# Canis lupus IGF1R, Tyrosine-protein kinase receptor

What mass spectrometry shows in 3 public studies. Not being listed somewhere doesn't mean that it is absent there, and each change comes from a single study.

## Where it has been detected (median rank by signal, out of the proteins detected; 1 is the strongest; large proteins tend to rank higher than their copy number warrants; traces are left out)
• endothelial colony-forming cells: #2800 of 7200 (1 study)

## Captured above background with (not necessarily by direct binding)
• claudin 1 pull-down vs GFP alone — anti-GFP pull-downs from MDCK-C7 cells expressing tagged human claudins or GFP — 2.2-fold (n=4)
• Pals1-APEX2-EGFP with H2O2 (0 min) vs no-peroxide control — streptavidin pull-downs of APEX2 proximity-labelled proteins from MDCK-II cells — quantified only in Pals1 0 min (n=3)